Glycoursodeoxycholic acid

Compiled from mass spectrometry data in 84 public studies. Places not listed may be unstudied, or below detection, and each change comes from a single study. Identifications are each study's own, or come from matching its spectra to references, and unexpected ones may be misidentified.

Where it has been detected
• blood plasma (Homo sapiens) | 28 studies
• blood serum (Homo sapiens) | 21 studies
• feces (Homo sapiens) | 13 studies
• urine (Homo sapiens) | 6 studies
• liver (Rattus norvegicus) | 3 studies
• feces (microbial community with Homo sapiens) | 3 studies
• stool (Homo sapiens) | 2 studies
• blood (Homo sapiens) | 2 studies
• blood plasma (Mus musculus) | 2 studies
• cecum (Rattus norvegicus) | 2 studies
• blood serum (Canis lupus familiaris) | 1 study
• feces (Canis lupus familiaris) | 1 study
• meconium (Homo sapiens) | 1 study
• duodenum (Homo sapiens with microbial community) | 1 study
• jejunum (Homo sapiens with microbial community) | 1 study
• colon mucosa (Homo sapiens) | 1 study
• blood serum (Homo sapiens with Plasmodium falciparum) | 1 study
• liver (Homo sapiens) | 1 study
• small intestine lumen (Homo sapiens) | 1 study
• thyroid (Homo sapiens) | 1 study
• cerebrospinal fluid (Homo sapiens) | 1 study
• liver (Macaca fascicularis) | 1 study
• lung (Macaca mulatta) | 1 study
• trachea (Macaca mulatta) | 1 study
• gut (Mesocricetus auratus) | 1 study
• liver (Mus musculus) | 1 study
• gut contents (Mus musculus) | 1 study
• ileum (Mus musculus) | 1 study
• small intestine contents (Mus musculus) | 1 study
• feces (Mus musculus) | 1 study
• proximal small intestine contents (Mus musculus) | 1 study
• mid small intestine contents (Mus musculus) | 1 study
• distal small intestine contents (Mus musculus) | 1 study
• feces (Rattus norvegicus) | 1 study
• blood serum (Rattus norvegicus) | 1 study
• blood plasma (Rattus norvegicus) | 1 study
• lung (Rattus norvegicus) | 1 study
• brown adipose tissue (Rattus norvegicus) | 1 study
• kidney (Rattus norvegicus) | 1 study
• heart (Rattus norvegicus) | 1 study
• feces (microbial community with Ursus arctos) | 1 study

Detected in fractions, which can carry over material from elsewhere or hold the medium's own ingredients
• HEC-1-A cells, culture medium (Streptococcus pyogenes with Homo sapiens) | 1 study

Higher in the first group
• Wilson disease vs healthy [blood plasma from people]: 1.5x (n=15)
• obesity without neuropathy vs lean controls [blood plasma of obese adults vs blood plasma of lean adults without neuropathy]: 2.3x (n=43)
• high-fat diet vs control diet, in Dp16 mice [plasma of male and female mice]: 4x (n=10)
• Crohn's disease vs non-IBD controls [human stool samples]: 4x (n=56)
• ulcerative colitis vs non-IBD controls [human stool samples]: 3.4x (n=56)
• colorectal adenoma vs healthy controls [human feces]: 2.6x (n=30)

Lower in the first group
• 72 h after total body irradiation vs before irradiation [blood plasma of patients receiving hematopoietic stem cell transplantation]: 2x (n=36)
• antibiotic cocktail vs no antibiotics, in lean rats [blood serum of male Wistar rats]: 11x (n=5)
• antibiotic cocktail vs no antibiotics, in diet-induced obesity [blood serum of male Wistar rats]: 13x (n=6)